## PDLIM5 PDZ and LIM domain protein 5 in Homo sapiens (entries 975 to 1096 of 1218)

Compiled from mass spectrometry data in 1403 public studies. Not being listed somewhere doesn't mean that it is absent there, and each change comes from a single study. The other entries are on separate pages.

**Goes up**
* human MCF10A cells | TGF-β1 (10 days) vs untreated | 1.5-fold (n=2)
* human MHH-ES-1 Ewing sarcoma cells with doxycycline-inducible EWSR1-FLI1 shRNA | doxycycline-induced EWSR1-FLI1 knockdown vs untreated | 2-fold (n=3)
* human MO3.13 oligodendroglial cell line | PMA (96 h) vs untreated | 1.8-fold (n=3)
* human MO3.13 oligodendroglial cell line | PMA vs untreated | 1.9-fold (n=3)
* human MRC-5 lung fibroblast cells | baicalein vs control, both stimulated with TGF-β1 | 1.8-fold (n=3)
* conditioned medium of immortalized Duchenne muscular dystrophy human myotubes | TGFb1 (20 ng/ml, 5 h) vs untreated, both with control siRNA | 2.4-fold (n=3)
* formalin-fixed paraffin-embedded pancreas tissue from people | pancreatic ductal adenocarcinoma vs normal | 1.7-fold (n=9)
* pancreatic cells differentiated in vitro from human embryonic stem cell line HUES8 | day 59 duct-like organoids vs day 13 pancreatic progenitors | 2.3-fold (n=3)
* human PaTu-8902 pancreatic cancer cells | 5 uM brequinar (7 days) vs DMSO | 1.6-fold (n=3)
* single human PC3 prostate cancer cells | cisplatin-induced drug-resistant cells vs parental | 8.4-fold (n=72)
* prostate tissue from men after radical prostatectomy | prostate cancer (all five grades pooled) vs benign prostatic hyperplasia | 1.7-fold (n=5)
* human ReNcell neural stem cells differentiated into neurons | day 3 vs day 0 of neuronal induction, 2D culture | 1.4-fold (n=2)
* human ReNcell neural stem cells differentiated into neurons | day 8 vs day 0 of neuronal induction, 2D culture | 1.5-fold (n=2)
* human RPE1 cells arrested in G1 with palbociclib | palbociclib 6 days vs 2 days | 1.4-fold (n=3)
* human SH-SY5Y neuroblastoma cells | retinoic acid (7 days) vs vehicle | quantified only in RA 7 d (n=3)
* human SKOV3-IP1 ovarian cancer cells | 500 nM decitabine vs untreated | 1.5-fold (n=3)
* formalin-fixed paraffin-embedded soft tissue sarcoma tumours from patients | leiomyosarcoma vs undifferentiated pleomorphic sarcoma | 1.8-fold (n=10)
* human pluripotent stem cells differentiating into cerebral organoids | 4 days vs 0 min of differentiation | 1.5-fold (n=4)
* human pluripotent stem cells differentiating into cerebral organoids | 8 days vs 0 min of differentiation | 1.7-fold (n=4)
* laser-microdissected grey matter of temporal cortex from human post-mortem brain | semantic dementia vs non-demented controls | 2-fold (n=22)
* post-mortem middle temporal lobe grey matter from human donors | early-onset Alzheimer's disease vs age-matched cognitively unimpaired younger controls | 1.8-fold (n=11)
* formalin-fixed paraffin-embedded testis biopsies from men with azoospermia | hypospermatogenesis vs obstructive azoospermia with normal spermatogenesis | 2.8-fold (n=9)
* formalin-fixed paraffin-embedded testis biopsies from men with azoospermia | Sertoli cell only syndrome vs obstructive azoospermia with normal spermatogenesis | 5-fold (n=9)
* PMA-differentiated human THP-1 macrophages vs human THP-1 cells | PMA-differentiated M0 macrophages vs undifferentiated THP-1 monocytes | 1.7-fold (n=3)
* human U1 promonocytic cells latently infected with HIV-1 | prostratin vs untreated | 1.3-fold (n=3)
* human U251 glioblastoma cells | 10 µM ALGERNON (72 h) vs untreated | 1.8-fold (n=3)

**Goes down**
* human 22Rv1 prostate cancer cells vs human RWPE-1 benign prostate epithelial cells | 22Rv1 prostate cancer cells vs benign RWPE-1 cells, both in MEM | 4.2-fold (n=3)
* human A549 lung carcinoma cells (lysate) | actinomycin D + nutlin-3a vs untreated | 2.2-fold (n=3)
* human A549 lung carcinoma cells | PRDX6 knockdown vs control siRNA | 1.7-fold (n=3)
* human A549 lung carcinoma cells | PRDX6 knockdown vs control siRNA, both with 4 Gy ionizing radiation | 1.7-fold (n=3)
* human AC16 cardiomyocyte cell line cells | shRPL3 with RPL3L expression vs parental RPL3-expressing cells, both with doxycycline for 8 days | 1.6-fold (n=3)
* adrenal gland tissue from children | adrenocortical tumour vs normal adrenal tissue | 1.6-fold (n=32)
* human acute myeloid leukaemia cells | TGS1 knockdown vs control shRNA | 1.9-fold (n=3)
* primary human brain astrocytes cultured from healthy cortical tissue | SARS-CoV-2 infection vs mock | 1.9-fold (n=3)
* primary human brain astrocytes cultured from healthy cortical tissue | HIV-1 and SARS-CoV-2 co-infection vs mock | 2.7-fold (n=3)
* human bone marrow-derived mesenchymal stromal cells expanded in culture | adipogenic differentiation (14 days) vs undifferentiated | 2.1-fold (n=5)
* brain organoids derived from human induced pluripotent stem cells | prototypic OROV BeAn infection vs mock | 2.1-fold (n=3)
* cortical neurons differentiated from human induced pluripotent stem cells vs neural progenitor cells differentiated from human induced pluripotent stem cells | neurons vs neural progenitor cells | 2.3-fold (n=6)
* 10-week cortical organoids differentiated from human induced pluripotent stem cells vs human induced pluripotent stem cells (UCLiOO017-A-1 line) | cortical organoids (IDMA medium) vs undifferentiated iPSCs | 54-fold (n=3)
* 10-week cortical organoids differentiated from human induced pluripotent stem cells vs human induced pluripotent stem cells (UCLiOO017-A-1 line) | cortical organoids (BrainPhys medium) vs undifferentiated iPSCs | 30-fold (n=3)
* human neocortex-derived neuroepithelial stem cell cultures | 60 days of differentiation vs undifferentiated stem cells | 1.8-fold (n=3)
* human neocortex-derived neuroepithelial stem cell cultures | 90 days of differentiation vs undifferentiated stem cells | 1.8-fold (n=3)
* laser-microdissected epithelial cells from human fallopian tube lesions and high-grade serous carcinoma | STIL vs FOXJ1-negative epithelium | 1.5-fold (n=8)
* laser-microdissected epithelial cells from human fallopian tube lesions and high-grade serous carcinoma | invasive carcinoma vs FOXJ1-negative epithelium | 2.6-fold (n=6)
* human HCT116 colorectal cancer cells | BRG1 knockout after 8 months vs early time point | 2-fold (n=2)
* human HCT116 colorectal cancer cells | miR-497-5p mimic vs negative control mimic | 1.7-fold (n=3)
* human HCT116 colorectal carcinoma cells | auranofin vs untreated control | 1.5-fold (n=3)
* human HEK293 cells | MRPS27 knockout vs wild type | 1.6-fold (n=4)
* human HEK293 cells | MRPS31 knockout vs wild type | 1.9-fold (n=4)
* human HEK293T cells | cPDS vs untreated | 1.5-fold (n=5)
* human HEK293T cells | MG132 vs DMSO in complete medium | 1.6-fold (n=4)
* hepatic progenitor cells (day 9 of differentiation) derived from human embryonic stem cells | HNF4A DNA-binding domain deletion vs wild type, at day 9 | 1.8-fold (n=4)
* human HFF-1 foreskin fibroblasts | HCMV infection (72 h) vs mock, in wild-type cells | 1.5-fold (n=4)
* human HMC3 microglial cells | Torin2 (24 h) vs DMSO | 1.9-fold (n=3)
* human HT-1080 cells | PSTK knockout vs wild type | 1.5-fold (n=5)
* human HT-1080 cells | PSTK knockout vs wild type, both treated with BSO | 1.7-fold (n=5)
* human HT29 colorectal cancer cells | PHD2 and GSTP1 double knockout vs control | 2-fold (n=3)
* ionizing radiation-induced senescent human hTERT RPE-1 cells | PRDX6 siRNA vs non-targeting siRNA, in senescent cells | 2-fold (n=8)
* human Huh7 cells | 10 µM DUBTAC A1 (48 h) vs DMSO | 2.8-fold (n=3)
* human hiPSC-derived Ngn2-induced neurons vs human hiPSCs | Ngn2-induced neurons (18 days) vs hiPSCs | 1.7-fold (n=2)
* H9 human embryonic stem cells differentiating into induced neurons by NGN2 induction | day 2 vs day 0 of neuronal differentiation | 1.3-fold (n=2)
* H9 human embryonic stem cells differentiating into induced neurons by NGN2 induction | day 4 vs day 0 of neuronal differentiation | 1.8-fold (n=2)
* H9 human embryonic stem cells differentiating into induced neurons by NGN2 induction | day 6 vs day 0 of neuronal differentiation | 1.9-fold (n=2)
* H9 human embryonic stem cells differentiating into induced neurons by NGN2 induction | day 8 vs day 0 of neuronal differentiation | 1.4-fold (n=2); this study has 2 more such comparisons
* human iPSC-derived cells carrying doxycycline-inducible NGN2, cultured feeder-free | day 7 of neuronal induction vs undifferentiated iPSCs | 4.1-fold (n=3)
* human iPSC-derived cells carrying doxycycline-inducible NGN2, cultured feeder-free | day 14 of neuronal induction vs undifferentiated iPSCs | 4.1-fold (n=3)
* human induced pluripotent stem cells 201B7 vs human dermal fibroblasts HDF1388 in culture | iPSC 201B7 vs parental dermal fibroblasts | 1.8-fold (n=3)
* infrarenal abdominal aorta tissue from human adults | aneurysm tissue without thrombus vs control aorta | 3.3-fold (n=5)
* human KOLF2.1J iPSCs differentiated into neurons in culture | day 7 of neuronal differentiation vs undifferentiated iPSCs | 3.2-fold (n=5)
* human KOLF2.1J iPSCs differentiated into neurons in culture | day 10 of neuronal differentiation vs undifferentiated iPSCs | 6.7-fold (n=5)
* human KOLF2.1J iPSCs differentiated into neurons in culture | day 14 of neuronal differentiation vs undifferentiated iPSCs | 21-fold (n=5)
* human KOLF2.1J iPSCs differentiated into neurons in culture | day 21 of neuronal differentiation vs undifferentiated iPSCs | 22-fold (n=5)
* human KOLF2.1J iPSCs differentiated into neurons in culture | day 28 of neuronal differentiation vs undifferentiated iPSCs | 9.9-fold (n=5)
* human Ff-I01 iPSCs differentiated into hepatocyte-like cells in 2D culture | day 9 of differentiation vs day 0 iPSCs | 1.6-fold (n=3)
* human Ff-I01 iPSCs differentiated into hepatocyte-like cells in 2D culture | day 11 of differentiation vs day 0 iPSCs | 1.9-fold (n=3)
* kidney organoids differentiated from human induced pluripotent stem cells | day 34 vs day 22 of differentiation | 2.3-fold (n=3)
* immortalized human KM155C25 skeletal muscle satellite cells | differentiation day 2 (48 h) vs proliferating myoblasts (day -1) | 1.3-fold (n=3)
* immortalized human KM155C25 skeletal muscle satellite cells | differentiation day 3 (72 h) vs proliferating myoblasts (day -1) | 1.6-fold (n=3)
* immortalized human KM155C25 skeletal muscle satellite cells | differentiation day 4 (96 h) vs proliferating myoblasts (day -1) | 1.8-fold (n=3)
* liver tissue from patients with hepatocellular carcinoma | hepatocellular carcinoma tumor vs adjacent non-tumor tissue | 1.9-fold (n=124)
* liver tissue of hepatocellular carcinoma patients | hepatocellular carcinoma tumor vs matched adjacent non-tumor tissue | 2-fold (n=8)
* immune cell-depleted cell pellets (tumor, hepatocyte and stromal cells) from liver tissue of patients with hepatocellular carcinoma | hepatocellular carcinoma tumor vs adjacent non-tumorous liver | 1.6-fold (n=29)
* human LNCaP prostate cancer cells grown in 2D culture | bicalutamide-resistant vs parental | 6.2-fold (n=3)
* human LNCaP prostate cancer cells grown in 2D culture | apalutamide-resistant vs parental | 4.6-fold (n=3)
* human LNCaP prostate cancer cells grown as 3D organoids in matrix | bicalutamide-resistant vs parental | 6.6-fold (n=4)
* human LNCaP prostate cancer cells grown as 3D organoids in matrix | apalutamide-resistant vs parental | 8.2-fold (n=4)
* human LNCaP prostate cancer cells vs human RWPE-1 benign prostate epithelial cells | LNCaP prostate cancer cells vs benign RWPE-1 cells, both in MEM | 1.9-fold (n=3)
* human LUHMES cells differentiated towards neurons in culture | day 15 of differentiation vs day 0, wild type | 3.3-fold (n=3)
* human MCF-7 breast cancer cells | FGF2 (24 h) vs control | 1.8-fold (n=3)
* human MCF7 breast cancer cells | tamoxifen-resistant (TAMR) vs parental, both serum-starved and unstimulated | 2.4-fold (n=3)
* human MCF7 breast cancer cells | tamoxifen-resistant (TAMR) cells with 4-hydroxytamoxifen vs parental cells in normal medium | 1.6-fold (n=3)
* human MDA-MB-231 triple-negative breast cancer cells | radioresistant vs parental (radiosensitive) | 3.8-fold (n=3)
* WHO grade I meningioma tumour tissue from patients | formalin-fixed paraffin-embedded vs fresh frozen preservation | 1.8-fold (n=8)
* human MiaPaCa-2 pancreatic cancer cells | FT709 (10 µM, 24 h) vs DMSO | 1.7-fold (n=6)
* surface proteins of human monocyte-derived macrophages differentiated in culture from CD14+ blood monocytes | interferon gamma (M1 polarisation) vs M-CSF-only control | 2.4-fold (n=2)
* human OCI-Ly8 diffuse large B cell lymphoma cells | DOT1L inhibitor vs DMSO | 1.5-fold (n=4)
* human PaTu-8902 pancreatic cancer cells | 5 uM brequinar (24 h) vs DMSO | 1.3-fold (n=3)
* human PC3 prostate cancer cells vs human RWPE-1 benign prostate epithelial cells | PC3 prostate cancer cells vs benign RWPE-1 cells, both in MEM | 1.7-fold (n=3)
* human RD-ES Ewing sarcoma cells with doxycycline-inducible EWSR1-FLI1 shRNA | doxycycline-induced EWSR1-FLI1 knockdown vs untreated | 1.6-fold (n=3)
* human RPE1 cells arrested in G1 with palbociclib | palbociclib alone (enlarged) vs palbociclib plus Torin1 for 6 days | 1.9-fold (n=3)
* human RPE1 cells arrested in G1 with palbociclib | enlarged cells vs contact-inhibited cells, both in palbociclib for 6 days | 1.4-fold (n=3)
* human RPTEC/TERT1 renal proximal tubular epithelial cells | FLCN knockout vs FLCN wild-type | 2-fold (n=3)
* human RWPE-1 benign prostate epithelial cells | KSFM vs MEM culture medium in RWPE-1 cells | 2.9-fold (n=3)
* human SEM B-cell acute lymphoblastic leukemia cells carrying an auxin-inducible degron on CTCF | CTCF degradation by IAA (12 h) vs untreated | 1.4-fold (n=3)
* human SEM B-cell acute lymphoblastic leukemia cells carrying an auxin-inducible degron on CTCF | CTCF degradation by IAA (24 h) vs untreated | 1.8-fold (n=3)
* human SEM B-cell acute lymphoblastic leukemia cells carrying an auxin-inducible degron on CTCF | CTCF degradation by IAA (48 h) vs untreated | 2-fold (n=3)
* human SH-SY5Y neuroblastoma cells | differentiated vs undifferentiated, wild type | 2.7-fold (n=3)
* human SH-SY5Y neuroblastoma cells | retinoic acid in 3% FBS for 6 days vs undifferentiated | 1.6-fold (n=3)
* human SH-SY5Y neuroblastoma cells | retinoic acid then retinoic acid plus TPA in 3% FBS for 6 days vs undifferentiated | 1.5-fold (n=3)
* full-thickness skin biopsies from leg wounds of healthy older adults | 2 days after wounding vs 1 day after wounding | 1.7-fold (n=14)
* full-thickness skin biopsies from leg wounds of healthy older adults | 7 days after wounding vs 1 day after wounding | 1.7-fold (n=14)
* human SK-MEL-2 melanoma cells | CDS2 knockout vs control sgRNA | 1.7-fold (n=4)
* patient-derived SU-DIPGXIII diffuse midline glioma cells | FB23-2 (8 µM, 24 h) vs DMSO | 2.6-fold (n=3)
* human SUM159 breast cancer cells | MZ1-resistant vs parental | 2.1-fold (n=4)
* human SW620 colorectal adenocarcinoma cells vs human SW480 colorectal adenocarcinoma cells | SW620 vs SW480 cells | 1.4-fold (n=3)
* human T-5H-FC#1 myxoid liposarcoma model cells transduced with lentiviral shRNA, grown as adherent monolayer cultures | GPX1 shRNA knockdown vs non-targeting control shRNA | 2.1-fold (n=3)
* intact dorsal forebrain-enriched telencephalic organoids grown from human H9 embryonic stem cells | day 60 vs day 40 | 2.5-fold (n=3)
* human naive pluripotent stem cells differentiated in 2D culture toward trophectoderm | 2% DMSO vs N2B27 medium without DMSO | 1.8-fold
* human U-2 OS osteosarcoma cells | CPSF6 knockdown vs non-silencing control, both at 37 °C | 1.6-fold (n=4)
* human U-2 OS osteosarcoma cells | CPSF6 knockdown vs non-silencing control, both at 39 °C | 1.7-fold (n=4)
* human U-2 OS osteosarcoma cells | 32 °C vs 37 °C in non-silencing control cells | 1.6-fold (n=4)
* human UM-Chor1 chordoma cells expressing Cas9 | TBXT-inhibiting DARPin D4 vs control DARPin E3_5, both with non-targeting sgRNA | 1.6-fold (n=3)